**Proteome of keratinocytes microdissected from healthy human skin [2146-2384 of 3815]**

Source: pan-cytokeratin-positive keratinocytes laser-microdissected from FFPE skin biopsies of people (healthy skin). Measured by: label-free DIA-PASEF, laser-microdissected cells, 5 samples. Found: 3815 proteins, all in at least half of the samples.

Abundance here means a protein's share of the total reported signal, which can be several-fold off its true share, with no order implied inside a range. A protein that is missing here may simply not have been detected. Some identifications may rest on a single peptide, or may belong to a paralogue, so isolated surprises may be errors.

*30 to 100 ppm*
ATP-binding cassette sub-family F member 3 (ABCF3) [Q9NUQ8]; Disintegrin and metalloproteinase domain-containing protein 10 (ADAM10) [O14672]; Disintegrin and metalloproteinase domain-containing protein 7 (ADAM7) [Q9H2U9]; Afadin (AFDN) [P55196]; Alpha-2-HS-glycoprotein (AHSG) [P02765]; Aminoacyl tRNA synthase complex-interacting multifunctional protein 2 (AIMP2) [Q13155]; Aldo-keto reductase family 1 member B1 (AKR1B1) [P15121]; N-acetylglucosamine-6-phosphate deacetylase (AMDHD2) [Q9Y303]; AP-2 complex subunit beta (AP2B1) [P63010]; AP-3 complex subunit sigma-1 (AP3S1) [Q92572]; Apolipoprotein A-IV (APOA4) [P06727]; Apolipoprotein C-I (APOC1) [P02654]; Rho guanine nucleotide exchange factor 37 (ARHGEF37) [A1IGU5]; ADP-ribosylation factor-like protein 3 (ARL3) [P36405]; Set1/Ash2 histone methyltransferase complex subunit ASH2 (ASH2L) [Q9UBL3]; Plasma membrane calcium-transporting ATPase 1 (ATP2B1) [P20020]; ATP synthase F(0) complex subunit k, mitochondrial (ATP5MK) [Q96IX5]; V-type proton ATPase 116 kDa subunit a 1 (ATP6V0A1) [Q93050]; Beta-2-microglobulin (B2M) [P61769]; Tyrosine-protein kinase BAZ1B (BAZ1B) [Q9UIG0]; Ribosome biogenesis protein BOP1 (BOP1) [Q14137]; 3'(2'),5'-bisphosphate nucleotidase 1 (BPNT1) [O95861]; Transcription factor BTF3 (BTF3) [P20290].
Calcium/calmodulin-dependent protein kinase type 1D (CAMK1D) [Q8IU85]; Coiled-coil and C2 domain-containing protein 1A (CC2D1A) [Q6P1N0]; Coiled-coil domain-containing protein 22 (CCDC22) [O60826]; Serine/threonine-protein kinase MRCK beta (CDC42BPB) [Q9Y5S2]; Cell division cycle-associated protein 2 (CDCA2) [Q69YH5]; CDK5 regulatory subunit-associated protein 3 (CDK5RAP3) [Q96JB5]; Cyclin-dependent kinase 9 (CDK9) [P50750]; Ceramide synthase 4 (CERS4) [Q9HA82]; Neural cell adhesion molecule L1-like protein (CHL1) [O00533]; Charged multivesicular body protein 2b (CHMP2B) [Q9UQN3]; Charged multivesicular body protein 6 (CHMP6) [Q96FZ7]; Calcineurin B homologous protein 2 (CHP2) [O43745]; Chromatin target of PRMT1 protein (CHTOP) [Q9Y3Y2]; Anamorsin (CIAPIN1) [Q6FI81]; Cytoskeleton-associated protein 5 (CKAP5) [Q14008]; Calcium-activated chloride channel regulator 4 (CLCA4) [Q14CN2]; Clathrin light chain A (CLTA) [P09496]; N-acylneuraminate cytidylyltransferase (CMAS) [Q8NFW8]; Cytochrome c oxidase assembly factor 3 homolog, mitochondrial (COA3) [Q9Y2R0]; Protein cordon-bleu (COBL) [O75128]; Collagen alpha-5(IV) chain (COL4A5) [P29400]; COP9 signalosome complex subunit 5 (COPS5) [Q92905]; COP9 signalosome complex subunit 8 (COPS8) [Q99627].
Ubiquinone biosynthesis protein COQ9, mitochondrial (COQ9) [O75208]; Cleavage and polyadenylation specificity factor subunit 1 (CPSF1) [Q10570]; Casein kinase I isoform epsilon (CSNK1E) [P49674]; Casein kinase II subunit alpha' (CSNK2A2) [P19784]; Cysteine and glycine-rich protein 1 (CSRP1) [P21291]; Cleavage stimulation factor subunit 1 (CSTF1) [Q05048]; CTP synthase 1 (CTPS1) [P17812]; Cullin-1 (CUL1) [Q13616]; Cullin-4A (CUL4A) [Q13619]; Deoxycytidine kinase (DCK) [P27707]; Putative hydrolase DDAH2 (DDAH2) [O95865]; ATP-dependent RNA helicase DDX19A (DDX19A) [Q9NUU7]; DENN domain-containing protein 4C (DENND4C) [Q5VZ89]; Delta(24)-sterol reductase (DHCR24) [Q15392]; Dehydrogenase/reductase SDR family member 4 (DHRS4) [Q9BTZ2]; Protein diaphanous homolog 1 (DIAPH1) [O60610]; Exosome complex exonuclease RRP44 (DIS3) [Q9Y2L1]; Dynamin-1 (DNM1) [Q05193]; Dedicator of cytokinesis protein 6 (DOCK6) [Q96HP0]; Dual specificity protein phosphatase 3 (DUSP3) [P51452]; Cytoplasmic dynein 1 light intermediate chain 2 (DYNC1LI2) [O43237]; Probable rRNA-processing protein EBP2 (EBNA1BP2) [Q99848]; 3-beta-hydroxysteroid-Delta(8),Delta(7)-isomerase (EBP) [Q15125].
Enhancer of mRNA-decapping protein 4 (EDC4) [Q6P2E9]; EH domain-containing protein 4 (EHD4) [Q9H223]; Etoposide-induced protein 2.4 homolog (EI24) [O14681]; Translation initiation factor eIF2B subunit delta (EIF2B4) [Q9UI10]; Protein enabled homolog (ENAH) [Q8N8S7]; Epoxide hydrolase 1 (EPHX1) [P07099]; Ergosterol biosynthetic protein 28 homolog (ERG28) [Q9UKR5]; Extended synaptotagmin-2 (ESYT2) [A0FGR8]; Persulfide dioxygenase ETHE1, mitochondrial (ETHE1) [O95571]; Exosome complex component RRP4 (EXOSC2) [Q13868]; Exosome complex component RRP46 (EXOSC5) [Q9NQT4]; Constitutive coactivator of PPAR-gamma-like protein 1 (FAM120A) [Q9NZB2]; Protein FAM83F (FAM83F) [Q8NEG4]; Protocadherin Fat 2 (FAT2) [Q9NYQ8]; Peptidyl-prolyl cis-trans isomerase FKBP9 (FKBP9) [O95302]; Fibronectin (FN1) [P02751]; pre-rRNA 2'-O-ribose RNA methyltransferase FTSJ3 (FTSJ3) [Q8IY81]; Lysosomal alpha-glucosidase (GAA) [P10253]; GA-binding protein subunit beta-1 (GABPB1) [Q06547]; N-acetylgalactosamine kinase (GALK2) [Q01415]; Gamma-glutamyl hydrolase (GGH) [Q92820]; GRB10-interacting GYF protein 2 (GIGYF2) [Q6Y7W6]; Mannose-1-phosphate guanylyltransferase catalytic subunit beta (GMPPB) [Q9Y5P6].
Glucosamine-6-phosphate deaminase 1 (GNPDA1) [P46926]; Golgin subfamily B member 1 (GOLGB1) [Q14789]; Glutathione S-transferase theta-1 (GSTT1) [P30711]; General transcription factor 3C polypeptide 1 (GTF3C1) [Q12789]; HLA class II histocompatibility antigen, DQ beta 2 chain (HLA-DQB2) [P05538]; High mobility group protein 20A (HMG20A) [Q9NP66]; High mobility group protein B3 (HMGB3) [O15347]; Protein Hook homolog 1 (HOOK1) [Q9UJC3]; GTPase HRas (HRAS) [P01112]; HCLS1-binding protein 3 (HS1BP3) [Q53T59]; Hypoxia up-regulated protein 1 (HYOU1) [Q9Y4L1]; Immunoglobulin heavy variable 3-15 (IGHV3-15/IGHV3-73/IGHV3-72) [A0A0B4J1V0]; Immunoglobulin kappa variable 3D-11 (IGKV3D-11/IGKV3-11) [A0A0A0MRZ8]; Inverted formin-2 (INF2) [Q27J81]; Importin-5 (IPO5) [O00410]; Interferon regulatory factor 2-binding protein 2 (IRF2BP2) [Q7Z5L9]; Integrin alpha-V (ITGAV) [P06756]; Jupiter microtubule associated homolog 1 (JPT1) [Q9UK76]; Kinesin light chain 1 (KLC1) [Q07866]; Keratinocyte differentiation-associated protein (KRTDAP) [P60985]; Kynurenine--oxoglutarate transaminase 3 (KYAT3) [Q6YP21]; Leukocyte-associated immunoglobulin-like receptor 1 (LAIR1) [Q6GTX8]; U6 snRNA-associated Sm-like protein LSm4 (LSM4) [Q9Y4Z0].
Luc7-like protein 3 (LUC7L3) [O95232]; Mitotic spindle assembly checkpoint protein MAD1 (MAD1L1) [Q9Y6D9]; Dual specificity mitogen-activated protein kinase kinase 3 (MAP2K3) [P46734]; Ensconsin (MAP7) [Q14244]; Microtubule-associated protein RP/EB family member 3 (MAPRE3) [Q9UPY8]; Methionine--tRNA ligase, cytoplasmic (MARS1) [P56192]; Muscleblind-like protein 1 (MBNL1) [Q9NR56]; Mini-chromosome maintenance complex-binding protein (MCMBP) [Q9BTE3]; Midasin (MDN1) [Q9NU22]; Methyltransferase-like 26 (METTL26) [Q96S19]; Large ribosomal subunit protein mL43 (MRPL43) [Q8N983]; Large ribosomal subunit protein mL46 (MRPL46) [Q9H2W6]; Small ribosomal subunit protein bS1m (MRPS28) [Q9Y2Q9]; Macrophage-stimulating protein receptor (MST1R) [Q04912]; c-Myc-binding protein (MYCBP) [Q99417]; Myosin light chain 1/3, skeletal muscle isoform (MYL1/MYL3) [P05976]; Gamma-soluble NSF attachment protein (NAPG) [Q99747]; Nuclear cap-binding protein subunit 2 (NCBP2) [P52298]; F-box only protein 50 (NCCRP1) [Q6ZVX7]; Negative elongation factor C/D (NELFCD) [Q8IXH7]; Negative elongation factor E (NELFE) [P18615]; NIF3-like protein 1 (NIF3L1) [Q9GZT8]; Nucleoside diphosphate kinase 3 (NME3) [Q13232].
Nucleolar complex protein 2 homolog (NOC2L) [Q9Y3T9]; BOS complex subunit NOMO3 (NOMO3/NOMO1/NOMO2) [P69849]; Nucleolar protein 16 (NOP16) [Q9Y3C1]; Nuclear pore complex protein Nup50 (NUP50) [Q9UKX7]; Nuclear pore glycoprotein p62 (NUP62) [P37198]; 5-oxoprolinase (OPLAH) [O14841]; Optineurin (OPTN) [Q96CV9]; Oxysterol-binding protein-related protein 8 (OSBPL8) [Q9BZF1]; Ubiquitin thioesterase otulin (OTULIN) [Q96BN8]; Polyadenylate-binding protein 4 (PABPC4) [Q13310]; Palladin (PALLD) [Q8WX93]; Pterin-4-alpha-carbinolamine dehydratase (PCBD1) [P61457]; Pyruvate dehydrogenase protein X component, mitochondrial (PDHX) [O00330]; Prefoldin subunit 5 (PFDN5) [Q99471]; ATP-dependent 6-phosphofructokinase, muscle type (PFKM) [P08237]; Peptidyl-prolyl cis-trans isomerase NIMA-interacting 4 (PIN4) [Q9Y237]; Cytosolic phospholipase A2 epsilon (PLA2G4E) [Q3MJ16]; 5'-3' exonuclease PLD3 (PLD3) [Q8IV08]; Pleckstrin homology domain-containing family A member 1 (PLEKHA1) [Q9HB21]; Mitochondrial-processing peptidase subunit alpha (PMPCA) [Q10713]; RNA-binding protein PNO1 (PNO1) [Q9NRX1]; Purine nucleoside phosphorylase (PNP) [P00491]; Polymerase delta-interacting protein 3 (POLDIP3) [Q9BY77].
DNA-directed RNA polymerase II subunit RPB1 (POLR2A) [P24928]; Putative beta-actin-like protein 3 (POTEKP) [Q9BYX7]; Peptidyl-prolyl cis-trans isomerase D (PPID) [Q08752]; Serine/threonine-protein phosphatase PP1-gamma catalytic subunit (PPP1CC) [P36873]; Calcineurin subunit B type 1 (PPP3R1) [P63098]; Serine/threonine-protein kinase PRP4 homolog (PRP4K) [Q13523]; Small ribosomal subunit protein mS39 (PTCD3) [Q96EY7]; Tyrosine-protein phosphatase non-receptor type 3 (PTPN3) [P26045]; Receptor-type tyrosine-protein phosphatase zeta (PTPRZ1) [P23471]; Dihydropteridine reductase (QDPR) [P09417]; Ras-related protein Rab-12 (RAB12) [Q6IQ22]; Ras-related protein Rap-1A (RAP1A) [P62834]; Radixin (RDX) [P35241]; RAB11-binding protein RELCH (RELCH) [Q9P260]; RELT-like protein 1 (RELL1) [Q8IUW5]; Rho-related GTP-binding protein RhoC (RHOC) [P08134]; E3 ubiquitin-protein ligase RNF213 (RNF213) [Q63HN8]; Ribosome production factor 2 homolog (RPF2) [Q9H7B2]; Ribosomal protein uL30-like (RPL7L1) [Q6DKI1]; Regulation of nuclear pre-mRNA domain-containing protein 1A (RPRD1A) [Q96P16]; Ribosomal protein S6 kinase alpha-2 (RPS6KA2) [Q15349]; Ribosome-binding protein 1 (RRBP1) [Q9P2E9]; Secretory carrier-associated membrane protein 1 (SCAMP1) [O15126].
Sec1 family domain-containing protein 2 (SCFD2) [Q8WU76]; N-terminal kinase-like protein (SCYL1) [Q96KG9]; Protein transport protein Sec61 subunit alpha isoform 1 (SEC61A1) [P61619]; Selenoprotein F (SELENOF) [O60613]; Serpin H1 (SERPINH1) [P50454]; Sideroflexin-3 (SFXN3) [Q9BWM7]; SH3 and multiple ankyrin repeat domains protein 3 (SHANK3) [Q9BYB0]; Superkiller complex protein 2 (SKIC2) [Q15477]; SLAIN motif-containing protein 2 (SLAIN2) [Q9P270]; SRA stem-loop-interacting RNA-binding protein, mitochondrial (SLIRP) [Q9GZT3]; SWI/SNF-related matrix-associated actin-dependent regulator of chromatin subfamily E member 1 (SMARCE1) [Q969G3]; Spermine synthase (SMS) [P52788]; U2 small nuclear ribonucleoprotein B'' (SNRPB2) [P08579]; Beta-2-syntrophin (SNTB2) [Q13425]; Sorting nexin-5 (SNX5) [Q9Y5X3]; C-Jun-amino-terminal kinase-interacting protein 4 (SPAG9) [O60271]; Signal peptidase complex subunit 2 (SPCS2) [Q15005]; Leukosialin (SPN) [P16150]; Spondin-1 (SPON1) [Q9HCB6]; Sepiapterin reductase (SPR) [P35270]; Signal recognition particle receptor subunit alpha (SRPRA) [P08240]; Suppressor of tumorigenicity 14 protein (ST14) [Q9Y5Y6]; Serine/threonine-protein kinase 38 (STK38) [Q15208].
Syntaxin-12 (STX12) [Q86Y82]; Syntaxin-4 (STX4) [Q12846]; Syntaxin-binding protein 3 (STXBP3) [O00186]; Transcription elongation factor SPT5 (SUPT5H) [O00267]; Transcription elongation factor SPT6 (SUPT6H) [Q7KZ85]; Symplekin (SYMPK) [Q92797]; TBC1 domain family member 17 (TBC1D17) [Q9HA65]; Transferrin receptor protein 1 (TFRC) [P02786]; Protein-glutamine gamma-glutamyltransferase K (TGM1) [P22735]; Nucleolysin TIAR (TIAL1) [Q01085]; Tight junction protein 2 (TJP2) [Q9UDY2]; Protein lifeguard 3 (TMBIM1) [Q969X1]; Protein kish-A (TMEM167A) [Q8TBQ9]; Transmembrane protein 205 (TMEM205) [Q6UW68]; Sigma intracellular receptor 2 (TMEM97) [Q5BJF2]; Mitochondrial import receptor subunit TOM40 homolog (TOMM40) [O96008]; CCA tRNA nucleotidyltransferase 1, mitochondrial (TRNT1) [Q96Q11]; Tubulin beta-4A chain (TUBB4A) [P04350]; Alpha-taxilin (TXLNA) [P40222]; Ubiquitin-associated protein 2-like (UBAP2L) [Q14157]; Ubiquitin-protein ligase E3A (UBE3A) [Q05086]; E3 ubiquitin-protein ligase UBR4 (UBR4) [Q5T4S7]; Uroporphyrinogen decarboxylase (UROD) [P06132].
Ubiquitin carboxyl-terminal hydrolase 15 (USP15) [Q9Y4E8]; Ubiquitin carboxyl-terminal hydrolase 9X (USP9X) [Q93008]; Spermatogenesis-defective protein 39 homolog (VIPAS39) [Q9H9C1]; Vacuolar protein sorting-associated protein 28 homolog (VPS28) [Q9UK41]; Vacuolar protein sorting-associated protein 52 homolog (VPS52) [Q8N1B4]; Vitronectin (VTN) [P04004]; WASH complex subunit 5 (WASHC5) [Q12768]; WD repeat-containing protein 91 (WDR91) [A4D1P6]; Zinc finger CCCH domain-containing protein 15 (ZC3H15) [Q8WU90].